== cms1, Protein cms1 in Schizosaccharomyces pombe [O94465] ==

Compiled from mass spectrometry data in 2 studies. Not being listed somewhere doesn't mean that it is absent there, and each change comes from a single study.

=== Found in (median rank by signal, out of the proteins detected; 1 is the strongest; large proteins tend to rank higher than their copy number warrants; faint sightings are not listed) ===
- cultured cells: rank 2000 of 3600 (1 study)

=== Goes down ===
- phosphate-free medium for 4 h vs before starvation — Schizosaccharomyces pombe whole-cell lysates — 1.4x
- phosphate-free medium for 8 h vs before starvation — Schizosaccharomyces pombe whole-cell lysates — 1.6x
- phosphate-free medium for 12 h vs before starvation — Schizosaccharomyces pombe whole-cell lysates — 1.4x
- phosphate-free medium for 24 h vs before starvation — Schizosaccharomyces pombe whole-cell lysates — 1.4x